# Proline iminopeptidase (PA5080) in Pseudomonas aeruginosa

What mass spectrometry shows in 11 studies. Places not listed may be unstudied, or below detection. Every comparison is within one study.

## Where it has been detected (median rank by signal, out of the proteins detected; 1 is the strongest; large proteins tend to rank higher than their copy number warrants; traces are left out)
- cultured cells (Pseudomonas aeruginosa with Pseudomonas phage WCHPA-P1)  rank 460 of 3400 (1 study)
- cultured cells  rank 700 of 2800 (9 studies, middle half 470 to 770)
- cultured cells (Pseudomonas aeruginosa with Pseudomonas phage phiKZ)  rank 1100 of 3000 (2 studies, 1000 to 1200)
- intracellular in epithelial cells (Pseudomonas aeruginosa with Homo sapiens)  rank 1800 of 4200 (1 study)

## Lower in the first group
- Pseudomonas aeruginosa clinical isolate LESB58 grown in cation-adjusted Mueller-Hinton broth | carbenicillin (4 h) vs untreated 4 h control | 1.6× (n=4)

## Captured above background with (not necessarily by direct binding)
- streptavidin enrichments of D3 probe-labelled proteins from Pseudomonas aeruginosa PAO1 cells | 50 µM D3 probe enrichment vs DMSO | 2.4× (n=4)
- streptavidin enrichments of D3 probe-labelled proteins from Pseudomonas aeruginosa PAO1 cells | 100 µM D3 probe enrichment vs DMSO | 3.2× (n=4)